Mus musculus Kplce KPRP N-terminal and LCE C-terminal like protein

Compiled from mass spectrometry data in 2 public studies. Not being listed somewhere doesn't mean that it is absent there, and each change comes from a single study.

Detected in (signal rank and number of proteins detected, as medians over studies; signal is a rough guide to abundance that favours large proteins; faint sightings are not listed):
forepaw  #1400 of 3500 (1 study)
skin  #1500 of 2600 (1 study)
back skin  #2000 of 3600 (1 study)

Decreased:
RDEB vs wild type, 3-4 weeks old [forepaws of mice]: 2× (n=3)
RDEB vs wild type, 10 weeks old [forepaws of mice]: 3× (n=3)